Danio rerio cbsb – Cystathionine beta-synthase

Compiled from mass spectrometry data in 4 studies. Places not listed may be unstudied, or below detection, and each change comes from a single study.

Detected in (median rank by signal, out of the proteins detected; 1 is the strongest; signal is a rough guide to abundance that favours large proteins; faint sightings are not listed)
• larva | #2200 of 6000 (1 study)
• sperm | #2100 of 4700 (1 study)
• larval trunk | #3800 of 5700 (1 study)
• PAC2 cells | #4100 of 6400 (1 study)

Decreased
• day 28 (late stationary phase) vs day 4 (early exponential phase) [zebrafish PAC2 embryonic cell line cultured cells]: 2.2× (n=3)
• day 18 (early stationary phase) vs day 7 (mid-exponential phase) [zebrafish PAC2 embryonic cell line cultured cells]: 4× (n=3)